EML6, Echinoderm microtubule-associated protein-like 6 in Homo sapiens [Q6ZMW3]

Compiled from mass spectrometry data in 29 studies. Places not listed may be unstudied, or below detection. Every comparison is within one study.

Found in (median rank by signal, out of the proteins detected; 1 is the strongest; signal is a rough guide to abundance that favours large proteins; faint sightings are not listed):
• tumor interstitial fluid; #140 of 2200 (1 study)
• choroid plexus organoids; #430 of 6300 (1 study)
• pelvis; #460 of 5400 (1 study)
• skull; #510 of 5100 (1 study)
• vertebra; #550 of 5700 (1 study)
• iPSC-derived astrocytes; #760 of 6900 (2 studies, 360 to 1100)
• QBI-293 cells; #940 of 7000 (1 study)
• vertebra bone marrow; #880 of 5400 (1 study)
• pelvis bone marrow; #1000 of 5500 (1 study)
• interventricular septum; #1200 of 5400 (1 study)
• brain; #1100 of 4300 (2 studies, 730 to 1500)
• prefrontal cortex; #1900 of 8500 (1 study)
• cerebellum; #1700 of 3900 (1 study)
• skull bone marrow; #2000 of 4300 (1 study)
• cerebral cortex; #2400 of 5500 (2 studies, 1000 to 3900)
• medulloblastoma; #3100 of 8200 (1 study)
• medulloblastoma tumor; #3100 of 8300 (1 study)
• tumor-associated macrophages; #2600 of 4700 (2 studies, 960 to 4300)
• iPSC-derived endothelial cells; #3400 of 6700 (1 study)
• white matter; #3500 of 6900 (1 study)
• temporal cortex; #2800 of 4300 (1 study)
• cerebral organoids; #3500 of 6100 (1 study)
• Burkitt lymphoma tumor; #3200 of 4900 (1 study)
• Mast97 cells; #4300 of 8700 (1 study)
• SH-SY5Y cells; #4300 of 8700 (3 studies, 2200 to 6500)
• KCNR cells; #4400 of 8700 (1 study)
• MAST109 cells; #4500 of 8700 (1 study)
• GP2d cells; #4300 of 6200 (1 study)
• iPSC-derived macrophages; #5200 of 9100 (1 study)
• BE(2)-C cells; #5000 of 7400 (1 study)

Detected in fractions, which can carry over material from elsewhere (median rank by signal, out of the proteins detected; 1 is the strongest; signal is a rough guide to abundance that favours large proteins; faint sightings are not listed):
• NCI-H358 tumoroids, extracellular matrix extract; #480 of 2500 (1 study)
• U2OS cells, nucleus; #720 of 3100 (1 study)
• angular gyrus, sarkosyl-insoluble fraction; #1800 of 7500 (1 study)

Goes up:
• day 17 of differentiation vs day 0 iPSCs — human Ff-I01 iPSCs differentiated into hepatocyte-like cells in 2D culture — 1.9× (n=2)